CHLRE_11g467723v5, 3-oxoacyl-[acyl-carrier-protein] synthase in Chlamydomonas reinhardtii

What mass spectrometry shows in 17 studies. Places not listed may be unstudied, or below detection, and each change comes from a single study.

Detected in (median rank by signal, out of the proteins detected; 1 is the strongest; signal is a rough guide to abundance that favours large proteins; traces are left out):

* cultured cells; #250 of 2600 (13 studies, middle half 180 to 380)

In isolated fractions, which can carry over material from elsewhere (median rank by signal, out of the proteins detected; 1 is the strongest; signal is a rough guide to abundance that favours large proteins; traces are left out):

* cilia; #230 of 1100 (1 study)
* cultured cells, membranes; #430 of 1800 (1 study)
* cultured cells, thylakoids; #500 of 2200 (1 study)

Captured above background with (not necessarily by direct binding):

* uL5c-HA pull-down vs untagged control, both at 25 °C, in anti-HA pull-downs of plastid ribosomes (uL5c-HA) from Chlamydomonas reinhardtii CC-1690 cells vs anti-HA pull-downs from Chlamydomonas reinhardtii CC-1690 cells without HA-tagged protein: 21x (n=3)
* uL5c-HA pull-down vs untagged control, both after 15 min at 40 °C, in anti-HA pull-downs of plastid ribosomes (uL5c-HA) from Chlamydomonas reinhardtii CC-1690 cells vs anti-HA pull-downs from Chlamydomonas reinhardtii CC-1690 cells without HA-tagged protein: 7.8x (n=3)